# Lactobacillus reuteri lysate and the proteome of mouse 3T3-L1 adipocytes on day 8 of differentiation (rows 1–239 of 478)

Mouse 3T3-L1 preadipocytes were differentiated into adipocytes with or without a lysate of the gut bacterium Lactobacillus reuteri, and the cells were collected on day 8. Adipocyte differentiation is driven by PPARγ. It brings a rise in lipogenic enzymes, lipid-droplet proteins and mitochondrial pathways, including branched-chain amino acid breakdown.

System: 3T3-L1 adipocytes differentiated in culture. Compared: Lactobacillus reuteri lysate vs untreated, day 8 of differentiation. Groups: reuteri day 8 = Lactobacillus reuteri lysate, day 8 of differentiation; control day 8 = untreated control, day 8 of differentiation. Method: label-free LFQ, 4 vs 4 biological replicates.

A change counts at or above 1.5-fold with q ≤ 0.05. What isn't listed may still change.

Of 2164 proteins compared, 185 were higher and 293 lower in “reuteri day 8” than in “control day 8”.

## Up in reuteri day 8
Serine protease inhibitor A3G (Serpina3g): 28×; Transmembrane protein 176B (Tmem176b): 8.7×; Natural resistance-associated macrophage protein 2 (Slc11a2): 7×; Phospholipid scramblase 1 (Plscr1): 7×; Nuclear factor NF-kappa-B p100 subunit (Nfkb2): 7×; Antiviral innate immune response effector IFIT1 (Ifit1): 6.6×; Procollagen-lysine,2-oxoglutarate 5-dioxygenase 2 (Plod2): 5.5×; Guanine nucleotide-binding protein G(I)/G(S)/G(O) subunit gamma-2 (Gng2): 4.9×; Guanine deaminase (Gda): 4.7×; Signal transducer and activator of transcription 2 (Stat2): 4.6×; Ceruloplasmin (Cp): 4.6×; Complement C3 (C3): 3.8×; ATP-binding cassette sub-family F member 2 (Abcf2): 3.6×; SH3 domain-containing kinase-binding protein 1 (Sh3kbp1): 3.5×; Mitochondrial import receptor subunit TOM34 (Tomm34): 3.3×; Pre-B-cell leukemia transcription factor-interacting protein 1 (Pbxip1): 3.3×; Inverted formin-2 (Inf2): 3.2×; H-2 class I histocompatibility antigen, K-B alpha chain (H2-K1): 3.2×; 72 kDa type IV collagenase (Mmp2): 3×; Prolyl 4-hydroxylase subunit alpha-2 (P4ha2): 3×.
Lysosomal acid lipase/cholesteryl ester hydrolase (Lipa): 2.9×; Maestro heat-like repeat-containing protein family member 1 (Mroh1): 2.7×; P2X purinoceptor 4 (P2rx4): 2.7×; Lactadherin (Mfge8): 2.7×; Thrombomodulin (Thbd): 2.5×; Syntenin-1 (Sdcbp): 2.5×; Galectin-3-binding protein (Lgals3bp): 2.5×; Ferritin heavy chain (Fth1): 2.4×; Nucleoside diphosphate kinase A (Nme1): 2.4×; Galectin-9 (Lgals9): 2.4×; Sequestosome-1 (Sqstm1): 2.4×; ERO1-like protein alpha (Ero1a): 2.4×; Tubulin alpha-1A chain (Tuba1a/Tuba3a): 2.3×; Prostaglandin G/H synthase 1 (Ptgs1): 2.2×; Tapasin (Tapbp): 2.2×; Xanthine dehydrogenase/oxidase (Xdh): 2.2×; Serine/threonine-protein kinase DCLK1 (Dclk1): 2.2×; Transgelin-2 (Tagln2): 2.2×; N-acetylgalactosamine kinase (Galk2): 2.2×; H-2 class I histocompatibility antigen, L-D alpha chain (H2-L): 2.2×.
Guanylate-binding protein 6 (Gbp6/Gbp4): 2.2×; E3 ubiquitin-protein ligase RNF213 (Rnf213): 2.1×; NPC intracellular cholesterol transporter 1 (Npc1): 2.1×; Procollagen C-endopeptidase enhancer 1 (Pcolce): 2.1×; Protein MIX23 (Mix23): 2.1×; Inositol-3-phosphate synthase 1 (Isyna1): 2.1×; Ras GTPase-activating protein 3 (Rasa3): 2×; Destrin (Dstn): 2×; Biglycan (Bgn): 2×; Disintegrin and metalloproteinase domain-containing protein 9 (Adam9): 2×; Macrophage migration inhibitory factor (Mif): 2×; 2-oxoglutarate dehydrogenase-like, mitochondrial (Ogdhl): 2×; Protein O-GlcNAcase (Oga): 2×; Annexin A11 (Anxa11): 2×; Ferritin light chain 1 (Ftl1): 2×; Protein FAM114A2 (Fam114a2): 2×; PDZ and LIM domain protein 2 (Pdlim2): 2×; Peroxisomal carnitine O-octanoyltransferase (Crot): 2×; Synaptic vesicle membrane protein VAT-1 homolog (Vat1): 2×; Endoplasmic reticulum aminopeptidase 1 (Erap1): 2×.
PRA1 family protein 2 (Praf2): 1.9×; 2-hydroxyacyl-CoA lyase 2 (Ilvbl): 1.9×; Splicing factor U2AF 35 kDa subunit (U2af1/U2af1l4): 1.9×; Prolyl 4-hydroxylase subunit alpha-1 (P4ha1): 1.9×; Macrophage-capping protein (Capg): 1.9×; Matrix metalloproteinase-14 (Mmp14): 1.9×; Superoxide dismutase [Mn], mitochondrial (Sod2): 1.9×; Focal adhesion kinase 1 (Ptk2): 1.9×; Rho GDP-dissociation inhibitor 2 (Arhgdib): 1.9×; E3 ubiquitin-protein ligase RNF13 (Rnf13): 1.9×; V-type proton ATPase subunit C 1 (Atp6v1c1): 1.9×; Protein FAM162A (Fam162a): 1.9×; Calcium-activated chloride channel regulator 3A-1 (Clca3a1): 1.9×; Calpain-6 (Capn6): 1.9×; Interferon-induced transmembrane protein 3 (Ifitm3): 1.9×; Lysosome-associated membrane glycoprotein 2 (Lamp2): 1.8×; Leukocyte surface antigen CD47 (Cd47): 1.8×; Hexokinase-1 (Hk1): 1.8×; Ubiquitin carboxyl-terminal hydrolase 39 (Usp39): 1.8×; Follistatin-related protein 1 (Fstl1): 1.8×.
Coiled-coil domain-containing protein 22 (Ccdc22): 1.8×; Cytochrome P450 1B1 (Cyp1b1): 1.8×; Procollagen-lysine,2-oxoglutarate 5-dioxygenase 1 (Plod1): 1.8×; Pyruvate kinase PKM (Pkm): 1.8×; Protein Niban 2 (Niban2): 1.8×; Ubiquitin-like modifier-activating enzyme ATG7 (Atg7): 1.8×; Protein O-glucosyltransferase 1 (Poglut1): 1.8×; Dynein light chain Tctex-type 1 (Dynlt1): 1.8×; N-acylglucosamine 2-epimerase (Renbp): 1.8×; Disks large homolog 1 (Dlg1): 1.8×; Adapter molecule crk (Crk): 1.8×; Vascular cell adhesion protein 1 (Vcam1): 1.8×; Monofunctional C1-tetrahydrofolate synthase, mitochondrial (Mthfd1l): 1.8×; [Pyruvate dehydrogenase (acetyl-transferring)] kinase isozyme 1, mitochondrial (Pdk1): 1.7×; Stromal cell-derived factor 1 (Cxcl12): 1.7×; Procathepsin L (Ctsl): 1.7×; Thioredoxin domain-containing protein 12 (Txndc12): 1.7×; Beta-hexosaminidase subunit alpha (Hexa): 1.7×; RNA cytosine C(5)-methyltransferase NSUN2 (Nsun2): 1.7×; Glutamine--tRNA ligase (Qars1): 1.7×.
Exportin-T (Xpot): 1.7×; AHNAK nucleoprotein 2 (Ahnak2): 1.7×; Prolow-density lipoprotein receptor-related protein 1 (Lrp1): 1.7×; Guanine nucleotide-binding protein G(I)/G(S)/G(O) subunit gamma-12 (Gng12): 1.7×; Integral membrane protein 2B (Itm2b): 1.7×; ATP-dependent 6-phosphofructokinase, platelet type (Pfkp): 1.7×; Phosphoglycerate mutase 1 (Pgam1): 1.7×; Fibulin-2 (Fbln2): 1.7×; Plasma membrane calcium-transporting ATPase 1 (Atp2b1/Atp2b4): 1.7×; Monocarboxylate transporter 1 (Slc16a1): 1.7×; Argininosuccinate synthase (Ass1): 1.7×; Argininosuccinate lyase (Asl): 1.7×; Prefoldin subunit 5 (Pfdn5): 1.7×; V-type proton ATPase subunit d 1 (Atp6v0d1): 1.7×; Phosphoglycerate kinase 1 (Pgk1): 1.7×; Protein SGT1 homolog (Sugt1): 1.7×.

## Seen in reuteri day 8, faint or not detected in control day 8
Serine (or cysteine) peptidase inhibitor, clade A, member 3I (Serpina3i): 4/4 replicates; Neutrophil gelatinase-associated lipocalin (Lcn2): 4/4 replicates.

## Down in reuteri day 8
Protein argonaute-2 (Ago2): 38×; Kinectin (Ktn1): 8.1×; E3 ubiquitin-protein ligase RNF114 (Rnf114): 8×; Carboxymethylenebutenolidase homolog (Cmbl): 7.6×; Acyl-CoA desaturase 1 (Scd1): 6.6×; Mitochondrial-processing peptidase subunit alpha (Pmpca): 6.4×; Carbonic anhydrase 3 (Ca3): 6.4×; Cytosolic 10-formyltetrahydrofolate dehydrogenase (Aldh1l1): 5.2×; Patatin-like phospholipase domain-containing protein 2 (Pnpla2): 4.9×; Exocyst complex component 4 (Exoc4): 4.7×; Serine/threonine-protein kinase 24 (Stk24): 4.5×; Glycerol-3-phosphate dehydrogenase [NAD(+)], cytoplasmic (Gpd1): 4.3×; Alkyldihydroxyacetonephosphate synthase, peroxisomal (Agps): 4.2×; Hydroxysteroid dehydrogenase-like protein 2 (Hsdl2): 4.1×; Carboxylesterase 1D (Ces1d): 4×; Dehydrogenase/reductase SDR family member 7B (Dhrs7b): 3.9×; Glutamine synthetase (Glul): 3.8×; Thiosulfate sulfurtransferase (Tst): 3.8×; Perilipin-1 (Plin1): 3.6×; Small ribosomal subunit protein uS9m (Mrps9): 3.6×; Fatty acid synthase (Fasn): 3.6×; Glycerol-3-phosphate acyltransferase 3 (Gpat3): 3.6×; U6 snRNA-associated Sm-like protein LSm8 (Lsm8): 3.5×; Long-chain-fatty-acid--CoA ligase 1 (Acsl1): 3.5×; Adiponectin (Adipoq): 3.4×; 2-oxoisovalerate dehydrogenase subunit alpha, mitochondrial (Bckdha): 3.3×; Methylcrotonoyl-CoA carboxylase beta chain, mitochondrial (Mccc2): 3.3×; Cysteine and glycine-rich protein 2 (Csrp2): 3.3×; Oxysterol-binding protein-related protein 1 (Osbpl1a): 3.2×; Phosphoenolpyruvate carboxykinase, cytosolic [GTP] (Pck1): 3.2×.
Endophilin-B2 (Sh3glb2): 3.2×; Fatty acid-binding protein, adipocyte (Fabp4): 3.1×; Mitochondrial carnitine/acylcarnitine carrier protein (Slc25a20): 3.1×; Methylcrotonoyl-CoA carboxylase subunit alpha, mitochondrial (Mccc1): 3.1×; Isovaleryl-CoA dehydrogenase, mitochondrial (Ivd): 3.1×; Alanine aminotransferase 1 (Gpt): 3×; Branched-chain-amino-acid aminotransferase, mitochondrial (Bcat2): 3×; Hydroxymethylglutaryl-CoA synthase, cytoplasmic (Hmgcs1): 3×; Transport and Golgi organization 2 homolog (Tango2): 3×; Haloacid dehalogenase-like hydrolase domain-containing protein 3 (Hdhd3): 3×; Sterol-4-alpha-carboxylate 3-dehydrogenase, decarboxylating (Nsdhl): 2.9×; Hormone-sensitive lipase (Lipe): 2.9×; WD repeat-containing protein 11 (Wdr11): 2.9×; Thyroid hormone-inducible hepatic protein (Thrsp): 2.8×; Pyruvate carboxylase, mitochondrial (Pc): 2.8×; Cell surface glycoprotein MUC18 (Mcam): 2.8×; Methylmalonate-semialdehyde/malonate-semialdehyde dehydrogenase [acylating], mitochondrial (Aldh6a1): 2.8×; Medium-chain specific acyl-CoA dehydrogenase, mitochondrial (Acadm): 2.8×; Small ribosomal subunit protein mS31 (Mrps31): 2.7×; Histone H3.2 (H3c2): 2.6×; Protein farnesyltransferase/geranylgeranyltransferase type-1 subunit alpha (Fnta): 2.6×; Cadherin-13 (Cdh13): 2.6×; Hydroxyacyl-coenzyme A dehydrogenase, mitochondrial (Hadh): 2.6×; 3-hydroxyisobutyrate dehydrogenase, mitochondrial (Hibadh): 2.6×; Carnitine O-acetyltransferase (Crat): 2.6×; Succinate dehydrogenase cytochrome b560 subunit, mitochondrial (Sdhc): 2.5×; 3-hydroxyisobutyryl-CoA hydrolase, mitochondrial (Hibch): 2.5×; Transmembrane protein 120A (Tmem120a): 2.5×; Short-chain specific acyl-CoA dehydrogenase, mitochondrial (Acads): 2.5×; Large ribosomal subunit protein bL12m (Mrpl12): 2.5×.
Tissue factor (F3): 2.5×; Isopentenyl-diphosphate Delta-isomerase 1 (Idi1): 2.5×; Maleylacetoacetate isomerase (Gstz1): 2.5×; Very long-chain specific acyl-CoA dehydrogenase, mitochondrial (Acadvl): 2.5×; 2-oxoisovalerate dehydrogenase subunit beta, mitochondrial (Bckdhb): 2.5×; Delta-1-pyrroline-5-carboxylate dehydrogenase, mitochondrial (Aldh4a1): 2.5×; 7-dehydrocholesterol reductase (Dhcr7): 2.5×; Caveolae-associated protein 2 (Cavin2): 2.5×; Complex I assembly factor ACAD9, mitochondrial (Acad9): 2.5×; Uridine-cytidine kinase 1 (Uck1): 2.5×; Integrin-linked kinase-associated serine/threonine phosphatase 2C (Ilkap): 2.5×; Ethylmalonyl-CoA decarboxylase (Echdc1): 2.4×; Hydroxyacid-oxoacid transhydrogenase, mitochondrial (Adhfe1): 2.4×; Receptor expression-enhancing protein 5 (Reep5): 2.4×; Isocitrate dehydrogenase (Idh3b): 2.4×; Methylmalonyl-CoA mutase, mitochondrial (Mmut): 2.4×; Lipoprotein lipase (Lpl): 2.4×; Diacylglycerol O-acyltransferase 1 (Dgat1): 2.4×; Protein S100-A1 (S100a1): 2.4×; Protein phosphatase 1 regulatory subunit 12A (Ppp1r12a): 2.4×; Isobutyryl-CoA dehydrogenase, mitochondrial (Acad8): 2.4×; Peroxiredoxin-like 2A (Prxl2a): 2.4×; Fumarate hydratase, mitochondrial (Fh): 2.4×; Protein S100-A13 (S100a13): 2.4×; Acetyl-CoA carboxylase 1 (Acaca): 2.3×; Tissue alpha-L-fucosidase (Fuca1): 2.3×; Selenium-binding protein 2 (Selenbp2/Selenbp1): 2.3×; Amine oxidase [copper-containing] 3 (Aoc3): 2.3×; 14-3-3 protein beta/alpha (Ywhab): 2.3×; Metaxin-2 (Mtx2): 2.3×.
Adipocyte plasma membrane-associated protein (Apmap): 2.3×; CDGSH iron-sulfur domain-containing protein 1 (Cisd1): 2.3×; Mitochondrial dicarboxylate carrier (Slc25a10): 2.3×; Platelet glycoprotein 4 (Cd36): 2.3×; Pyruvate dehydrogenase protein X component, mitochondrial (Pdhx): 2.2×; Fatty acid-binding protein 5 (Fabp5): 2.2×; 3-ketoacyl-CoA thiolase B, peroxisomal (Acaa1b): 2.2×; Tricarboxylate transport protein, mitochondrial (Slc25a1): 2.2×; MLV-related proviral Env polyprotein (Fv4): 2.2×; L-lactate dehydrogenase B chain (Ldhb): 2.2×; Trifunctional enzyme subunit beta, mitochondrial (Hadhb): 2.2×; Calcineurin B homologous protein 1 (Chp1): 2.2×; Acetyl-coenzyme A synthetase, cytoplasmic (Acss2): 2.2×; Citrate synthase, mitochondrial (Cs): 2.2×; Small ribosomal subunit protein mS23 (Mrps23): 2.1×; Isocitrate dehydrogenase [NAD] subunit alpha, mitochondrial (Idh3a): 2.1×; Electron transfer flavoprotein-ubiquinone oxidoreductase, mitochondrial (Etfdh): 2.1×; Lanosterol 14-alpha demethylase (Cyp51a1): 2.1×; Acyl-CoA-binding protein (Dbi): 2.1×; Bcl-2-like protein 13 (Bcl2l13): 2.1×; 3-mercaptopyruvate sulfurtransferase (Mpst): 2.1×; 1-acylglycerol-3-phosphate O-acyltransferase ABHD5 (Abhd5): 2.1×; Malate dehydrogenase, mitochondrial (Mdh2): 2.1×; Lipoamide acyltransferase component of branched-chain alpha-keto acid dehydrogenase complex, mitochondrial (Dbt): 2.1×; Inorganic pyrophosphatase (Ppa1): 2.1×; ATP synthase F(0) complex subunit 8 (Mtatp8): 2.1×; 1-acyl-sn-glycerol-3-phosphate acyltransferase beta (Agpat2): 2.1×.

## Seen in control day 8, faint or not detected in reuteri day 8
3-oxoacyl-[acyl-carrier-protein] reductase (Cbr4): 4/4 replicates; Glutaryl-CoA dehydrogenase, mitochondrial (Gcdh): 4/4 replicates; Mitochondrial inner membrane protein OXA1L (Oxa1l): 4/4 replicates; Carbonic anhydrase 2 (Ca2): 4/4 replicates.

Several lipid-synthesis and lipid-droplet proteins are lower with lysate: stearoyl-CoA desaturase 1, fatty acid synthase, perilipin-1 and adipose triglyceride lipase, as is the adipocyte hormone adiponectin. Branched-chain amino acid catabolic enzymes such as BCKDHA and MCCC2 also fall, while interferon and NF-κB pathway proteins (IFIT1, STAT2, p100, H-2K) rise. Because the lysate curbs differentiation, many decreases may reflect fewer cells reaching the adipocyte state rather than regulation within each cell.